# Mus musculus Uqcrc2, Cytochrome b-c1 complex subunit 2, mitochondrial [Q9DB77] (entries 1 to 200 of 601)

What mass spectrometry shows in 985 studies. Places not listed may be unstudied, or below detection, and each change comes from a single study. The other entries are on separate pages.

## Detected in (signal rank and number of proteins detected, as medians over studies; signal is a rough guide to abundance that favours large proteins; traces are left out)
kidney tubules — #32 of 6100 (2 studies, 20 to 44)
gastric epithelial cells — #31 of 4400 (1 study)
left atrium — #38 of 5300 (2 studies, 33 to 43)
intestinal epithelial cells — #49 of 7300 (1 study)
cardiomyocytes — #23 of 1600 (4 studies, 19 to 86)
Purkinje cells — #30 of 2600 (1 study)
right atrium — #44 of 5500 (2 studies, 40 to 49)
left ventricle — #44 of 4700 (6 studies, 25 to 69)
right ventricle — #44 of 4800 (4 studies, 33 to 47)
heart infarct border zone — #35 of 2900 (1 study)
adipose tissue — #61 of 6500 (1 study)
colon epithelium (Mus musculus with Citrobacter rodentium) — #64 of 6300 (1 study)
brown adipose tissue — #52 of 3800 (12 studies, middle half 35 to 71)
olfactory bulb — #56 of 3600 (3 studies, 41 to 120)
heart — #54 of 3300 (40 studies, middle half 38 to 71)
kidney — #73 of 4600 (29 studies, middle half 55 to 130)
cortical cultures — #71 of 4200 (1 study)
heart left ventricle — #55 of 2500 (8 studies, middle half 45 to 58)
skeletal muscle fibers — #42 of 1500 (3 studies, 36 to 140)
colon epithelial cells — #76 of 4700 (5 studies, 29 to 630)
cortical cultures (Mus musculus with Human alphaherpesvirus 1) — #71 of 4100 (1 study)
liver-recruited macrophages — #79 of 4600 (1 study)
sperm — #76 of 4200 (3 studies, 70 to 77)
muscle-tendon junction — #69 of 3400 (1 study)
proximal colon — #95 of 5900 (1 study)
cultured hippocampal neurons — #82 of 4400 (1 study)
thalamus — #92 of 5200 (2 studies, 73 to 110)
corpus callosum — #96 of 5100 (2 studies)
mixed forebrain culture — #81 of 3300 (1 study)
ventral tegmental area — #80 of 3200 (1 study)
distal colon — #110 of 6000 (1 study)
muscle — #91 of 3500 (3 studies, 69 to 100)
small intestine epithelium — #100 of 4200 (2 studies, 73 to 140)
prefrontal cortex — #120 of 5600 (4 studies, 93 to 180)
extensor digitorum longus muscle — #95 of 3400 (2 studies, 73 to 120)
soleus muscle — #86 of 2700 (9 studies, middle half 73 to 97)
skeletal muscle — #92 of 3000 (18 studies, middle half 75 to 110)
motor cortex — #76 of 2100 (1 study)
colon absorptive progenitor cells — #68 of 1600 (1 study)
cecum — #110 of 4200 (1 study)
striatum — #120 of 4700 (11 studies, middle half 110 to 180)
colon enterocytes — #70 of 1500 (1 study)
stomach — #160 of 7700 (3 studies, 120 to 420)
hippocampus — #120 of 4000 (50 studies, middle half 87 to 170)
round spermatids — #140 of 6100 (2 studies, 130 to 160)
kidney (Mus musculus with Mouse kidney parvovirus) — #84 of 2100 (1 study)
nucleus accumbens — #76 of 1700 (4 studies, 64 to 1100)
astrocytes — #150 of 6800 (2 studies, 130 to 180)
frontal cortex — #120 of 4200 (3 studies, 77 to 220)
ventral mesencephalon — #73 of 1500 (1 study)
large intestine — #160 of 7300 (1 study)
colon crypt stem cells — #78 of 1600 (1 study)
dorsal root ganglion — #170 of 7900 (3 studies, 160 to 190)
triceps brachii muscle — #88 of 2000 (1 study)
primary neurons — #140 of 5000 (2 studies, 110 to 180)
cortico-hippocampal neurons — #120 of 3800 (1 study)
quadriceps muscle — #110 of 3100 (3 studies, 67 to 460)
cerebral cortex — #140 of 4400 (16 studies, middle half 110 to 230)
diaphragm — #160 of 6100 (1 study)
medial forebrain bundle — #80 of 1500 (1 study)
caudate putamen — #80 of 1500 (1 study)
brainstem — #120 of 3300 (1 study)
small intestine — #170 of 6000 (2 studies, 130 to 200)
mesangial cells — #130 of 3500 (1 study)
osteoclasts — #130 of 3400 (1 study)
spinal cord — #120 of 3300 (6 studies, 62 to 140)
tibialis anterior muscle — #96 of 1900 (4 studies, 64 to 110)
cardiac outflow tract — #180 of 6200 (1 study)
Y1 cells — #130 of 3400 (1 study)
spermatocytes — #190 of 7000 (1 study)
thoracic aorta — #150 of 4400 (2 studies, 84 to 220)
submandibular gland — #140 of 3900 (1 study)
glomeruli — #230 of 9700 (1 study)
hepatocytes — #140 of 3600 (6 studies, 62 to 670)
colon — #140 of 3400 (11 studies, middle half 120 to 190)
thymus — #210 of 7800 (3 studies, 150 to 480)
rectus femoris muscle — #120 of 2700 (1 study)
brain — #160 of 4400 (45 studies, middle half 120 to 210)
gastrocnemius muscle — #120 of 2300 (8 studies, middle half 110 to 130)
hippocampal CA pyramidal cell layer — #150 of 3800 (1 study)
glomerulus — #160 of 4200 (5 studies, 21 to 690)
colon secretory progenitor cells — #85 of 1100 (1 study)
ear dermis — #110 of 2000 (1 study)
bone marrow-derived dendritic cells (Mus musculus with Murine coronavirus) — #130 of 2600 (1 study)
fetal liver HSPCs — #160 of 3800 (1 study)
brain endothelial cells — #140 of 3100 (7 studies, 73 to 200)
cerebellum — #160 of 3500 (12 studies, middle half 120 to 180)
back skin dermis — #110 of 1900 (1 study)
circle of Willis — #170 of 4000 (1 study)
intestinal organoids — #180 of 4600 (3 studies, 120 to 250)
cortex — #140 of 2500 (5 studies, 34 to 260)
middle cerebral artery — #89 of 1100 (1 study)
heart endothelial cells — #78 of 820 (1 study)
colonic mucus — #110 of 1500 (1 study)
splenic red pulp macrophages — #230 of 6400 (1 study)
glomerular endothelial cells — #180 of 4000 (1 study)
forebrain excitatory neurons — #190 of 4700 (1 study)
colon (Mus musculus with Citrobacter rodentium) — #200 of 4700 (1 study)
marginal zone B cells — #200 of 4900 (1 study)
granulosa cells — #160 of 3200 (1 study)
splenic marginal zone B cells — #200 of 4900 (1 study)
back skin — #180 of 3600 (1 study)
cortical GFP-negative cells — #190 of 3900 (2 studies, 160 to 210)
MIN6 cells — #230 of 5600 (2 studies, 210 to 240)
neural retina — #240 of 6200 (2 studies, 150 to 330)
kidney cortex — #130 of 1800 (1 study)
gonadal adipose tissue — #250 of 6400 (1 study)
liver sinusoidal endothelial cells — #250 of 6500 (1 study)
spinal cord macrophages — #280 of 8400 (1 study)
hypothalamus — #200 of 3900 (9 studies, middle half 160 to 240)
lung tumor — #220 of 5000 (2 studies, 140 to 310)
dentate gyrus granule cell layer — #200 of 3700 (1 study)
liver — #210 of 4300 (99 studies, middle half 150 to 290)
NSC-34 cells — #260 of 6300 (1 study)
blood progenitor cells — #300 of 8300 (1 study)
aortic root — #160 of 2400 (1 study)
reprogrammed hepatocytes — #210 of 3800 (1 study)
intestinal juice — #64 of 360 (1 study)
fibroblasts — #270 of 6400 (2 studies, 240 to 300)
retina — #190 of 3000 (16 studies, middle half 150 to 230)
spleen T cells — #200 of 3300 (1 study)
gonadal white adipocytes — #300 of 7600 (1 study)
medial prefrontal cortex — #170 of 2400 (1 study)
Neuro-2a cells — #250 of 5200 (4 studies, 190 to 480)
subcutaneous white adipose tissue — #280 of 6100 (3 studies, 260 to 400)
gonadal white adipose tissue — #120 of 1000 (1 study)
primary myoblasts — #260 of 5000 (2 studies, 140 to 370)
activated B cells — #320 of 7800 (2 studies)
peritoneal exudate cells — #250 of 4700 (1 study)
naive CD8+ T cells — #250 of 4700 (2 studies, 170 to 330)
kidney medullary cells — #240 of 4200 (1 study)
TtT/GF cells — #160 of 2000 (1 study)
primary hepatocytes — #260 of 4900 (2 studies, 250 to 270)
spinal cord neural stem cells — #270 of 5400 (1 study)
testis — #260 of 4800 (10 studies, middle half 180 to 400)
peritoneal macrophages — #310 of 6800 (1 study)
hematopoietic progenitor cells — #310 of 6600 (1 study)
flexor digitorum brevis muscle — #160 of 1700 (1 study)
CD4+ T cells — #300 of 6100 (9 studies, middle half 230 to 440)
pulmonary artery smooth muscle cells — #180 of 2200 (1 study)
hippocampal slice culture — #160 of 1800 (1 study)
preCFU-E bone marrow progenitors — #260 of 4400 (1 study)
cultured microglia — #330 of 7000 (1 study)
hippocampal graft (Homo sapiens with Mus musculus) — #340 of 7600 (1 study)
LM3 cells — #300 of 5800 (1 study)
superior mesenteric artery — #200 of 2400 (1 study)
subcutaneous adipose tissue — #320 of 6200 (2 studies, 120 to 510)
activated CD4+ T cells — #280 of 4600 (2 studies)
small mesenteric artery — #140 of 1100 (1 study)
cancer-associated fibroblasts — #320 of 5500 (1 study)
skeletal muscle endothelial cells — #120 of 810 (1 study)
paw skin — #360 of 6900 (2 studies, 240 to 470)
trachea — #150 of 1300 (1 study)
cortical neurons (Mus musculus with West Nile virus) — #300 of 4800 (1 study)
jejunum — #290 of 4500 (4 studies, 280 to 910)
EpH4 cells — #190 of 1800 (1 study)
peritoneal mast cells — #300 of 4700 (1 study)
alveolar type 2 cells — #270 of 3700 (1 study)
late 2-cell embryo — #320 of 5200 (2 studies, 270 to 370)
MII oocytes — #320 of 5200 (3 studies, 320 to 360)
dentate gyrus — #280 of 3800 (2 studies, 56 to 500)
cortical neurons — #320 of 4900 (9 studies, middle half 200 to 330)
colon tuft cells — #130 of 830 (1 study)
naive CD4+ T cells — #270 of 3500 (4 studies, 220 to 310)
ileum — #180 of 1600 (3 studies, 160 to 200)
pancreatic cancer organoids — #330 of 5100 (1 study)
bone marrow monocytes — #300 of 4100 (1 study)
hippocampal neurons — #400 of 7300 (2 studies, 150 to 640)
spleen B cells — #360 of 5900 (2 studies, 200 to 520)
natural killer cells — #320 of 4600 (2 studies, 230 to 410)
sciatic nerve — #380 of 6400 (5 studies, 270 to 560)
prostate — #260 of 3100 (2 studies, 240 to 280)
MutuDC cells — #380 of 6400 (1 study)
type II pneumocytes — #190 of 1600 (1 study)
embryonic cerebral cortex — #380 of 6200 (2 studies, 280 to 480)
late 1-cell embryo — #360 of 5200 (2 studies, 320 to 390)
B16-F10 cells — #420 of 7400 (1 study)
kidney abscess (Mus musculus with Staphylococcus aureus) — #220 of 2100 (1 study)
leukemia stem cells — #380 of 6100 (2 studies, 310 to 460)
pancreatic islets — #370 of 5500 (7 studies, 85 to 570)
J774A.1 cells — #280 of 3200 (2 studies, 180 to 380)
IMG microglial cells — #440 of 7700 (2 studies, 420 to 460)
suprachiasmatic nucleus — #200 of 1500 (1 study)
small cell lung cancer cells — #380 of 5700 (1 study)
anterior presomitic mesoderm — #440 of 7500 (1 study)
carotid artery — #88 of 300 (1 study)
spermatogonia — #390 of 5900 (2 studies, 360 to 430)
blastocyst — #340 of 4200 (5 studies, 250 to 670)
immortalized macrophages — #310 of 3400 (2 studies, 230 to 380)
CD8+ T cells — #420 of 6500 (15 studies, middle half 310 to 620)
neural stem cells — #310 of 3600 (4 studies, 140 to 1000)
aorta — #280 of 2800 (6 studies, 210 to 380)
somites — #460 of 7500 (1 study)
cortical thymic epithelial cells — #290 of 2900 (1 study)
pancreas — #370 of 4800 (4 studies, 86 to 440)
alveolar macrophages — #340 of 4000 (1 study)
forepaw — #320 of 3500 (1 study)
AML cells — #400 of 5600 (1 study)
lung adenocarcinoma cells — #400 of 5500 (1 study)
feces (microbial community with Mus musculus) — #140 of 680 (3 studies, 130 to 160)